Danio rerio usp14 (Ubiquitin carboxyl-terminal hydrolase) [F1R4B7]

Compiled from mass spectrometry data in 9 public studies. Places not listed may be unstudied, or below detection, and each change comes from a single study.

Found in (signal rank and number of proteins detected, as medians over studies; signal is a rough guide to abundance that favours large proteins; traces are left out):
- PAC2 cells  rank 600 of 6400 (1 study)
- sperm  rank 550 of 4700 (1 study)
- larva  rank 920 of 6000 (1 study)
- liver  rank 1100 of 5200 (1 study)
- atrium  rank 1400 of 5300 (1 study)
- ventricle  rank 1500 of 5000 (1 study)
- larval trunk  rank 1600 of 5700 (1 study)
- embryo  rank 950 of 1500 (1 study)
- endothelial cells  rank 1300 of 2000 (1 study)
- eye  rank 1600 of 2700 (1 study)